Title: aaeA – p-hydroxybenzoic acid efflux pump subunit AaeA in Escherichia coli

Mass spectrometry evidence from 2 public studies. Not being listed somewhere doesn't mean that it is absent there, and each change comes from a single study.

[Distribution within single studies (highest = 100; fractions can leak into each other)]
fractions of cultured cells: membrane vesicles, gradient fraction 4 100, membrane vesicles, gradient fraction 5 85, membrane vesicles, gradient fraction 6 78, membrane vesicles, gradient fraction 7 74, down to membrane vesicles, gradient fraction 2 45

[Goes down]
lon E240K suppressor vs rnpA49 parent, both at 30 C — Escherichia coli K-12 MG1655 cultures — 1.9× (n=2)
lon E240K suppressor vs rnpA49 parent, both at 40 C — Escherichia coli K-12 MG1655 cultures — 1.6× (n=2)
5x rnpA49 amplification vs rnpA49 parent, both at 30 C — Escherichia coli K-12 MG1655 cultures — 2.2× (n=2)
5x rnpA49 amplification vs rnpA49 parent, both at 40 C — Escherichia coli K-12 MG1655 cultures — 2.2× (n=2)